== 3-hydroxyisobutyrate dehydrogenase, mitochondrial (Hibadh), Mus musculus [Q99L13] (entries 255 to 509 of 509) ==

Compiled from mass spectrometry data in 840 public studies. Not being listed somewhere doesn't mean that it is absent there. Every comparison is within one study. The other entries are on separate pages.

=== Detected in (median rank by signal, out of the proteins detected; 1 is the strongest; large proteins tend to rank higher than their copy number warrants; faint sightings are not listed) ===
glomerular endothelial cells: no. 1700 of 4000 (1 study)
cortical neurons (Mus musculus with West Nile virus): no. 1900 of 4800 (1 study)
Pfa1 cells: no. 1800 of 4100 (1 study)
somites: no. 2400 of 7500 (1 study)
forepaw: no. 1600 of 3500 (1 study)
embryo: no. 2100 of 5400 (2 studies, 1200 to 3000)
ileum: no. 1700 of 3800 (2 studies, 960 to 2500)
Ba/F3 cells: no. 2000 of 4900 (3 studies, 1300 to 2100)
inhibitory forebrain neurons: no. 1700 of 3800 (1 study)
iKras PDAC cells: no. 2000 of 5100 (1 study)
fetal liver HSPCs: no. 1800 of 3800 (1 study)
mIMCD-3 cells: no. 2000 of 5100 (2 studies, 1600 to 2400)
muscle satellite cells: no. 1500 of 2700 (1 study)
dorsal root ganglion macrophages: no. 1300 of 1900 (1 study)
small cell lung cancer cells: no. 2200 of 5700 (1 study)
cortico-hippocampal neurons: no. 1800 of 3800 (1 study)
activated T cells: no. 1400 of 2300 (1 study)
activated splenocytes: no. 2100 of 5000 (1 study)
RIL-175 cells: no. 1300 of 1900 (1 study)
forearm bone: no. 2400 of 6400 (1 study)
granulosa cells: no. 1700 of 3200 (1 study)
pelvis: no. 2400 of 6100 (1 study)
lens fiber cells: no. 1500 of 2300 (1 study)
MPC3 cells: no. 1600 of 2500 (1 study)
lens: no. 1700 of 3100 (2 studies, 1500 to 1900)
natural killer cells: no. 2100 of 4600 (2 studies, 1300 to 2900)
CT26 cells: no. 1400 of 2100 (1 study)
C2C12 cells: no. 2400 of 6100 (2 studies, 2100 to 2700)
3T3-L1 adipocytes: no. 1700 of 3000 (1 study)
nucleus pulposus: no. 2100 of 4300 (1 study)
spinal cord macrophages: no. 2900 of 8400 (1 study)
retinal progenitor cells: no. 2200 of 4700 (1 study)
Hoxb8-FL cells: no. 1700 of 2600 (1 study)
femur: no. 2700 of 6200 (1 study)
saliva: no. 1900 of 2700 (1 study)
forebrain excitatory neurons: no. 2500 of 4700 (1 study)
lung neutrophils: no. 2300 of 4000 (2 studies, 2300 to 2400)
lymph node T cells: no. 3100 of 7000 (1 study)
lineage-negative bone marrow cells: no. 2400 of 4000 (1 study)
MutuDC cells: no. 3000 of 6400 (1 study)
peritoneal exudate cells: no. 2600 of 4700 (1 study)
blood basophils: no. 2300 of 3700 (1 study)
colon (Mus musculus with Citrobacter rodentium): no. 2700 of 4700 (1 study)
bone marrow neutrophils: no. 2400 of 3700 (2 studies, 2200 to 2600)
CLU177 cells: no. 2500 of 4100 (1 study)
head: no. 3000 of 5800 (1 study)
T-cell blasts: no. 2600 of 4100 (1 study)
bone marrow monocytes: no. 2600 of 4100 (1 study)
marginal zone B cells: no. 2800 of 4900 (1 study)
splenic marginal zone B cells: no. 2800 of 4900 (1 study)
intestinal crypts: no. 2600 of 4100 (1 study)
AML cells: no. 3200 of 5600 (1 study)
Th2 cells: no. 3600 of 7200 (2 studies, 2800 to 4500)
lung adenocarcinoma cells: no. 3200 of 5500 (1 study)
N9 microglia: no. 3400 of 6300 (1 study)
MEF cells: no. 3100 of 5100 (1 study)
calvaria: no. 3000 of 4600 (1 study)
blood myeloid cells: no. 3500 of 6000 (1 study)
cortical astrocytes: no. 3700 of 6500 (1 study)
hippocampal graft (Homo sapiens with Mus musculus): no. 4000 of 7600 (1 study)
naive CD4+ T cells: no. 3100 of 4500 (1 study)
spinal cord stem cell cultures: no. 3400 of 4900 (1 study)
MH22a cells: no. 4000 of 6300 (1 study)
mammary xenograft tumor (Homo sapiens with Mus musculus): no. 4600 of 8100 (1 study)
NSC-34 cells: no. 4100 of 6300 (1 study)
embryo head: no. 4600 of 7400 (1 study)
bone marrow inflammatory monocytes: no. 4500 of 6700 (1 study)

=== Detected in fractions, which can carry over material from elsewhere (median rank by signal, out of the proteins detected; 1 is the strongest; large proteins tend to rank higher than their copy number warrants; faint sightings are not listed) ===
kidney, nuclear extract: no. 41 of 7200 (1 study)
liver, nuclear extract: no. 65 of 6500 (1 study)
liver, cytoplasm: no. 150 of 6600 (1 study)
kidney tubular epithelial cells, mitochondria: no. 87 of 1400 (1 study)
lung, nuclear extract: no. 230 of 7400 (1 study)
kidney, extracted fraction: no. 130 of 2300 (1 study)
kidney, mitochondria: no. 110 of 1100 (2 studies, 100 to 110)
retina photoreceptor segments, photoreceptor segments: no. 190 of 3000 (1 study)
brown adipose tissue, mitochondria: no. 120 of 1100 (7 studies, 89 to 220)
mesothelial cells, membranes: no. 270 of 6000 (1 study)
liver, mitochondria: no. 150 of 1600 (9 studies, middle half 120 to 170)
brown adipocytes, mitochondria: no. 220 of 3200 (1 study)
liver, extracellular vesicles: no. 150 of 1400 (1 study)
small intestinal epithelial cells, membranes: no. 320 of 6400 (1 study)
primary hepatocytes, insoluble fraction: no. 200 of 2200 (1 study)
brain, mitochondria: no. 250 of 2400 (3 studies, 210 to 330)
heart, mitochondria: no. 170 of 990 (14 studies, middle half 160 to 190)
skeletal muscle, mitochondria: no. 150 of 800 (2 studies, 140 to 170)
heart, membranes: no. 370 of 3800 (2 studies, 320 to 430)
bone marrow, membranes: no. 560 of 8500 (1 study)
gonadal white adipocytes, culture medium: no. 520 of 6900 (1 study)
striatum, synaptic mitochondria: no. 210 of 1000 (1 study)
cerebral cortex, synaptosomes: no. 600 of 8100 (1 study)
liver, membranes: no. 400 of 3500 (1 study)
triceps brachii muscle, soluble fraction: no. 180 of 720 (1 study)
retina, membranes: no. 460 of 4200 (1 study)
skeletal muscle, soluble fraction: no. 490 of 3100 (1 study)
skeletal muscle, cytosol: no. 380 of 1500 (1 study)
hippocampus, synaptosomes: no. 640 of 4000 (4 studies, 450 to 800)
retina outer nuclear layer, outer nuclear layer: no. 580 of 3200 (1 study)
brain, membranes: no. 620 of 3400 (3 studies, 120 to 1000)
striatum, synaptic membranes: no. 580 of 3000 (1 study)
inferior colliculus, synaptosome-enriched P2 fraction: no. 780 of 4700 (1 study)
cerebral cortex, synaptoneurosomes: no. 890 of 5500 (2 studies, 580 to 1200)
synaptosomes: no. 660 of 3000 (1 study)
gastrocnemius muscle, soluble fraction: no. 810 of 4300 (1 study)
brain and spinal cord, myelin: no. 860 of 4400 (1 study)
prefrontal cortex, synaptic membranes: no. 750 of 3100 (1 study)
primary hepatocytes, culture medium: no. 730 of 2900 (1 study)
embryonic fibroblasts, membranes: no. 840 of 3700 (1 study)
cortical neuron soma, soma: no. 1100 of 5800 (1 study)
cerebellum, synaptic membranes: no. 790 of 3000 (1 study)
hepatic stellate cells, membranes: no. 900 of 3900 (1 study)
embryonic stem cells, nucleus: no. 1000 of 4200 (1 study)
brain, synaptoneurosomes: no. 1100 of 4300 (1 study)
striatum, synaptosomes: no. 1400 of 7800 (1 study)
brain, synaptic vesicles: no. 940 of 3100 (1 study)
cortical neuron neurites, neurites: no. 1200 of 4500 (1 study)
primary myoblasts, cytoplasm: no. 1100 of 3800 (1 study)
brain endothelial cells, extracellular vesicles: no. 1200 of 4900 (1 study)
brain microvessels, microvascular fragments: no. 1800 of 9100 (1 study)
hippocampus, cytosol: no. 1700 of 7800 (1 study)
C2C12 cells, cytoplasm: no. 1900 of 6900 (1 study)
cerebral cortex, cytosol: no. 2300 of 8200 (1 study)

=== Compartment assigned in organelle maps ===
mitochondrion: cortical neurons, primary neurons, liver, E14TG2a cells, RAW264.7 cells

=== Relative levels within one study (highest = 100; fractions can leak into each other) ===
liver mitochondria 100, brown adipose tissue mitochondria 95, kidney mitochondria 95, heart mitochondria 44
right ventricle 100, left ventricle 97, left atrium 37, right atrium 33
kidney 100, liver 99, heart 53, lung 52, down to spleen 41
kidney 100, liver 54, brain 36
kidney 100, lung 23, thymus 4, spleen 1
skeletal muscle 100, muscle-tendon junction 89, tendon 44
BV-2 cells 100, cultured microglia 83, microglia 39
kidney 100, liver 66, brain 23
heart 100, kidney 72, liver 44, stomach 43, down to bone marrow 5
dorsal spinal cord 100, paw skin 69, dorsal root ganglion 48, sciatic nerve 40
tectum 100, cerebellum 100, striatum 73, olfactory bulb 69, down to hippocampus 45
fractions of 4T1 cells: motile vesicles 100, blebbisomes 59, 2800 g pellet 38, large extracellular vesicles 8, down to small extracellular vesicles 1

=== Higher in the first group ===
biceps femoris muscle of young mice; voluntary wheel running vs sedentary, male mice at ZT4: 1.7-fold (n=3)
biceps femoris muscle of young mice; voluntary wheel running vs sedentary, female mice at ZT16: 2.2-fold (n=3)
brain of C57BL/6J mice; 4 weeks vs 1 week of age: 3.8-fold (n=9)
primary CD4+ T cells from mice transduced with an empty vector; CD3/CD28 activation for 48 h vs non-stimulated, empty vector: 1.7-fold (n=4)
cultured mouse cells with mutant ZNG1 vs cultured mouse cells with wild-type ZNG1; ZNG1 mutant vs wild type, both with Beng50: 2.1-fold (n=4)
mouse embryonic fibroblasts and early iPSC colonies during reprogramming with Yamanaka factors; CYLD-deficient vs wild-type, day 3 of reprogramming: 1.9-fold (n=3)
mouse embryonic fibroblasts and early iPSC colonies during reprogramming with Yamanaka factors; CYLD-deficient vs wild-type, day 4 of reprogramming: 1.7-fold (n=3)
immortalized mouse embryonic fibroblasts; Clpp knockout vs control, both with non-targeting siRNA: quantified only in CLPP KO (n=3)
gastrocnemius muscle of adult male mice; COX10 knockout vs wild type: 2.8-fold (n=3)
ultrapure mitochondria isolated from hearts of 11-week-old mice; Ssbp1 knockout vs control: 2-fold (n=5)
ultrapure mitochondria isolated from hearts of 17-week-old mice; Ssbp1 knockout vs control: 2.8-fold (n=5)
heart of young mice; cardiac-specific Cox10 knockout vs wild type: 1.3-fold (n=5)
Percoll-purified mitochondria from hearts of mice; Tfam knockout vs control: 1.6-fold (n=2)
Percoll-purified mitochondria from hearts of mice; Mterf4 knockout vs control: 1.7-fold (n=4)
Percoll-purified mitochondria from hearts of mice; Lrpprc knockout vs control: 1.9-fold (n=3)
Percoll-purified mitochondria from hearts of mice; Twnk knockout vs control: 2-fold (n=3)
mini-gut organoids grown from mouse Lgr5+ intestinal stem cells in Matrigel; differentiated enterocyte-like state (Wnt inhibition with IWP-2) vs crypt-like state (Wnt stimulation with CHIR99021): 1.5-fold (n=3)
kidney of C57BL/6J mice; 4 weeks vs 1 week of age: 3.6-fold (n=10)
liver of male C57BL/6 mice; NPLC0393 vs no NPLC0393, both with CCl4: 1.3-fold (n=3)
liver tissue of adult male C57BL/6N mice on a chow diet; IMT vs vehicle, both on a chow diet: 2.3-fold (n=3)
liver tissue of adult male C57BL/6N mice on a high-fat diet; IMT vs vehicle, both on a high-fat diet: 2.1-fold (n=3)
ultrapure mitochondria isolated from liver of adult male C57BL/6N mice on a chow diet; IMT vs vehicle, both on a chow diet: 2-fold (n=3)
ultrapure mitochondria isolated from liver of adult male C57BL/6N mice on a high-fat diet; IMT vs vehicle, both on a high-fat diet: 1.9-fold (n=3)
liver of C57BL/6J mice; 4 weeks vs 1 week of age: 2.1-fold (n=10)
cytoplasmic fraction of livers from 3-month-old C57BL/6 mice; p62 T352A knock-in vs p62 wild type, both with hepatocyte Atg7 knockout: 2-fold
mouse NIH-3T3 fibroblasts; valinomycin vs vehicle: 1.9-fold (n=3)
oocytes isolated from mouse ovaries; postnatal day 15 vs day 10: 2-fold (n=6)
YFP-high sorted Purkinje neurons of mice; Mfn2 knockout vs control, at 8 weeks: 1.8-fold (n=3)
quadriceps muscle of young mice; voluntary wheel running vs sedentary, female mice at ZT16: 1.5-fold (n=3)
back skin of mice; old vs young: 1.4-fold (n=4)
sorted male germ cells from mouse testis; zygotene vs leptotene spermatocytes: 2.4-fold (n=3)
subcutaneous white adipose tissue of male C57BL/6J mice; cold (5 °C) vs thermoneutral (30 °C), 3 weeks: 3-fold (n=5)
white adipose tissue of mice; 5% protein vs 20% protein diet, both high-carbohydrate, wild type: 2.1-fold (n=4)

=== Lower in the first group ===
3T3-L1 adipocytes differentiated in culture; Lactobacillus reuteri lysate vs untreated, day 8 of differentiation: 2.6-fold (n=4)
blastocysts from C57BL/6J female x PWK/PhJ male mice, cultured in vitro from 8-cell embryos vs full-grown oocytes of C57BL/6J female mice; blastocyst vs full-grown oocyte: 1.6-fold (n=2)
cytoplasmic fraction of bone marrow cells from INR leukemic mice co-cultured with bone marrow endothelial cells; Compound 27 Elovl1 inhibitor (5 days) vs vehicle: 1.6-fold (n=3)
membrane fraction of bone marrow cells from INR leukemic mice co-cultured with bone marrow endothelial cells; Compound 27 Elovl1 inhibitor (7 days) vs vehicle: 2.2-fold (n=3)
cecum of adult female C57BL/6J mice; germ-free vs conventional microbiota: 2.3-fold (n=7)
isolated colonic epithelial cells of mice; epithelial Dhps deletion vs floxed control, both infected with Citrobacter rodentium: 1.5-fold (n=3)
EpCAM+ colonic epithelial cells sorted from distal colon of C57BL/6 mice; wild-type C. rodentium-attached cells (6 dpi) vs uninfected: 1.8-fold (n=3)
EpCAM+ colonic epithelial cells sorted from distal colon of C57BL/6 mice; CRM12 C. rodentium-attached cells (6 dpi) vs uninfected: 1.5-fold (n=3)
in vitro activated cytotoxic T lymphocytes from mouse, maintained in IL-2; Usp30 knockout vs wild type, IL-2 maintained: 2.5-fold (n=4)
in vitro activated cytotoxic T lymphocytes from mouse, maintained in IL-2; Usp30 knockout vs wild type, both restimulated with anti-CD3 for 4.5 h: 2.5-fold (n=4)
in vitro activated cytotoxic T lymphocytes from mouse, maintained in IL-2; Usp30 knockout vs wild type, both restimulated with anti-CD3 for 4.5 h plus cycloheximide: 2-fold (n=4)
mouse embryonic stem cells (E14TG2a) differentiated towards epiblast-like cells; 48 h of epiblast-like cell induction vs untreated: 2.3-fold (n=4)
mouse embryonic stem cells (E14TG2a) differentiated towards epiblast-like cells; 72 h of epiblast-like cell induction vs untreated: 1.7-fold (n=4)
mouse E14Tg2a embryonic stem cells; serum/LIF steady state vs 2iL ground state: 1.6-fold (n=3)
mouse E14Tg2a embryonic stem cells; epiblast-like stem cells (72 h) vs 2iL ground state: 1.6-fold (n=3)
epiblast-like cells differentiated for 48 h from mouse J1 embryonic stem cells vs naive mouse J1 embryonic stem cells cultured in 2i/LIF; epiblast-like cells (48 h differentiation) vs naive embryonic stem cells, both wild type: 2.1-fold (n=3)
epididymal visceral white adipose tissue of mice; 8 weeks high-fat diet vs 8 weeks regular chow: 3.7-fold (n=5)
epididymal visceral white adipose tissue of mice; 4 weeks high-fat diet then 4 weeks chow vs 8 weeks regular chow: 3.8-fold (n=5)
mouse embryonic stem cell-derived gastruloids; 48 h vs 0 h: 2.1-fold (n=3)
mouse embryonic stem cell-derived gastruloids; 72 h vs 0 h: 1.6-fold (n=3)
mouse embryonic stem cell-derived gastruloids; 96 h vs 0 h: 2.6-fold (n=3)
mouse embryonic stem cell-derived gastruloids; 120 h vs 0 h: 2.6-fold (n=3)
medium conditioned for 24 h by gonadal white adipose tissue adipocytes from high-fat-diet-fed mice; medium from Atg7 knockout adipocytes vs medium from wild type adipocytes, both on high-fat diet: 1.7-fold (n=4)
hearts of 26-day-old Bud23 fl/fl mice; Bud23 knockout (Mck-Cre) vs Cre-negative littermate control: 1.8-fold (n=3)
immortalized bone-marrow-derived macrophages from mice; Pam3CSK4 priming then transfected Kdo2-lipid A vs untreated: 1.7-fold (n=3)
immortalized bone-marrow-derived macrophages from mice; Pam3CSK4 priming then transfected lipid IVa vs untreated: 5.3-fold (n=3)
immortalized mouse macrophages (wild type); LPS (6 h) vs untreated: 1.6-fold (n=3)
immortalized mouse macrophages (wild type); LPS (24 h) vs untreated: 1.5-fold (n=3)
intestinal epithelial cells isolated from the colon of mice; wild-type Citrobacter rodentium infection vs uninfected: 1.6-fold (n=2)
kidney of adult mice; unilateral ureteral obstruction vs sham operation: 6.1-fold (n=5)
kidney of mice with hepatocyte-specific Uox deletion and control mice; liver-specific Uox knockout vs control: 1.7-fold (n=6)
left ventricle of old female C57BL/6JArc mice; polypharmacy vs control, old females: 1.6-fold (n=5)
left ventricle of old male C57BL/6JArc mice; polypharmacy vs control, old males: 1.5-fold (n=7)
mitochondria isolated from liver of adult C3H/HeJ mice; DEN-induced tumor vs nontumor tissue of DEN-treated mice: 2.2-fold (n=9)
liver of C57BL/6N-background mice; Apc/Smad4 intestinal cancer cachexia vs wild-type littermates, females: 1.8-fold (n=2)
liver of C57BL/6N-background mice; Apc/Smad4 intestinal cancer cachexia vs wild-type littermates, males: 2.1-fold (n=2)
liver of BALB/c nude mice; SEKI melanoma xenograft cachexia vs tumour-free controls, females: 1.8-fold (n=2)
liver of BALB/c nude mice; SEKI melanoma xenograft cachexia vs tumour-free controls, males: 1.4-fold (n=2)
liver of male C57BL/6 mice; CCl4 vs olive oil control: 1.4-fold (n=3)
liver of LAP-tTA/tetO-MYC mice; MYC-driven hepatocellular carcinoma (MYC on) vs normal liver (MYC off): 3.5-fold (n=9)
liver of mice; HPRT1 DsiRNA lipid nanoparticles vs no lipid nanoparticles, wild type: 2.2-fold (n=3)
livers of adult female mice after 24 h fasting; hepatocyte Tsc1 knockout vs wild type: 1.3-fold (n=4)
livers of adult female mice after 24 h fasting; hepatocyte Tsc1 knockout with RagA GTP vs wild type: 2.3-fold (n=4)
liver of mice; advanced NASH (fibrotic) vs normal: 1.5-fold (n=8)
cytoplasmic fraction of livers from 3-month-old C57BL/6 mice; hepatocyte-specific Atg7 knockout vs control: 2.6-fold
cytoplasmic fraction of livers from 3-month-old C57BL/6 mice; hepatocyte Atg7 knockout with p62 S351A vs control: 2.1-fold
liver of adult male CD2F1 mice; C26 tumour-bearing cachexia vs PBS control, both vehicle-treated: 1.6-fold (n=4)
lung of adult C57BL/6J mice; bleomycin (21 days) vs PBS, in wild type: 1.3-fold (n=3)
quiescent primary lung fibroblasts from mice, grown to confluence in culture; 32 °C vs 37 °C, both in 350 mOsm/l medium: 1.3-fold (n=2)
oocyte-like cells (mini-oocytes) induced in culture from mouse embryonic stem cells vs fully grown oocytes collected from ovaries of mice; 8F mini-oocytes (day 21) vs in vivo fully grown oocytes: 1.7-fold (n=3)
mouse prostate cancer MPC3 cells; RNF185 shRNA knockdown vs empty pLKO vector control: 1.6-fold (n=3)
oocytes isolated from mouse ovaries; postnatal day 5 vs day 2: 1.9-fold (n=6)
islets of Langerhans from young adult mice; beta-cell Atg7 knockout vs littermate control: 1.5-fold (n=3)
microvesicles isolated from culture medium of mouse RAW 264.7 macrophages; Mycobacterium abscessus infection vs uninfected: 1.6-fold (n=3)
right ventricle of mice; Pkp2 conditional knockout vs control: 1.6-fold (n=5)

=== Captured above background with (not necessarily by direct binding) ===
APEX2 proximity-labelling streptavidin pull-downs from mouse C2C12 myoblasts; Twinkle-K320E-APEX2 vs empty vector: quantified only in K320E-APEX2 (n=3)
pull-downs from nucleoplasmic fractions of livers of wild-type mice vs pull-downs from pooled nucleoplasmic and nucleolar fractions of livers of wild-type mice; BMAL1 pull-down vs IgG, nucleoplasmic fraction at ZT8: 3.5-fold (n=4)
antibody-guided proximity-labeling pull-downs from mouse RAW264.7 macrophage cells; SSBP1 antibody vs PABPC1 antibody: 4.4-fold (n=3)

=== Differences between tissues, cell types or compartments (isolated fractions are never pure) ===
extracellular vesicles from mouse 4T1 breast cancer cells; MoVes vs small EVs: 200-fold higher (n=3)
extracellular vesicles from mouse 4T1 breast cancer cells; MoVes vs large EVs: 11-fold higher (n=3)
Mus musculus; abscess interface vs cortex, 10 days post infection: 9.3-fold lower (n=2)
Mus musculus brain; pericentric heterochromatin vs whole nuclei, brain: quantified only in brain nuclei (n=3)
Mus musculus; brain capillary fraction vs whole brain lysate: 1.8-fold higher (n=4)
Mus musculus synaptic membranes; cerebellum vs hippocampus, males: 2.7-fold higher (n=4)
Mus musculus; cerebellum vs frontal cortex: 1.7-fold higher (n=8)
Mus musculus; dorsal spinal cord vs dorsal root ganglia: 2-fold higher (n=6)
FACS-sorted cells from mouse embryonic stem cell-derived gastruloids; BFP-positive vs reporter-negative cells: 1.6-fold higher (n=3)
Mus musculus mitochondria; heart vs brown adipose tissue: 2-fold lower (n=5)
Mus musculus; kidney vs brain: 2.8-fold higher (n=2)
Mus musculus; kidney vs brain: 4.3-fold higher (n=2)
Mus musculus nuclear extract; kidney vs liver, ZT7: 2.4-fold higher (n=3)
Mus musculus; abscess vs cortex, 4 days post infection: 2.9-fold lower (n=3)
Mus musculus; abscess vs cortex, 10 days post infection: 9.3-fold lower (n=2)
heart tissue of mice; left atrium vs left ventricle: 2.6-fold lower (n=3)
Mus musculus mitochondria; liver vs heart: 2.2-fold higher (n=5)
Mus musculus; liver vs brain: 1.5-fold higher (n=2)
Mus musculus liver; pericentric heterochromatin vs whole nuclei, liver: quantified only in liver nuclei (n=3)
Mus musculus; liver vs brain: 2.8-fold higher (n=2)
Mus musculus; lung vs kidney: 5-fold lower (n=3)
Mus musculus nuclear extract; lung vs liver, ZT7: 1.5-fold lower (n=3)
Mus musculus nuclear extract; lung vs liver, ZT10: 5.4-fold lower (n=3)
mouse neural stem cells; nucleus vs whole cell input: 1.5-fold lower (n=4)
Mus musculus; sorted mast cells vs total peritoneal exudate cells: 3.2-fold higher (n=6)
Mus musculus; outer nuclear layer vs photoreceptor segments, in control mice: 4.5-fold lower (n=6)
heart tissue of mice; right atrium vs right ventricle: 2.9-fold lower (n=3)
soleus muscle of mice, dissected into parts; tendon vs central muscle: 2.4-fold lower (n=4)
soleus muscle of mice, dissected into parts; tendon vs muscle-tendon junction: 2-fold lower (n=4)
Mus musculus; thymus vs spleen: 2.9-fold higher (n=3)